## Bacteroides thetaiotaomicron BT_4664, tryptophan synthase (EC 4.2.1.20)

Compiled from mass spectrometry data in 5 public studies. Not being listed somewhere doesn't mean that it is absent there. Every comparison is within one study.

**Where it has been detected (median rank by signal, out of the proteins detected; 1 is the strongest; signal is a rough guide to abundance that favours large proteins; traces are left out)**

* cultured cells (Bacteroides thetaiotaomicron with Agathobacter rectalis); rank 320 of 2000 (1 study)
* cultured cells; rank 390 of 1900 (4 studies, 340 to 540)

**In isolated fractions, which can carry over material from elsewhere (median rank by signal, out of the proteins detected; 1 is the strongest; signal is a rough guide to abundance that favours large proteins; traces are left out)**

* cultured cells, membranes; rank 850 of 3200 (1 study)

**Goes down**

* whole cells of Bacteroides thetaiotaomicron VPI-5482 | rokA (glucokinase) deletion vs wild type | 2.3-fold (n=5)
* whole cells of Bacteroides thetaiotaomicron VPI-5482 | rokA deletion in ppGpp0 background vs ppGpp0 alone | 1.7-fold (n=6)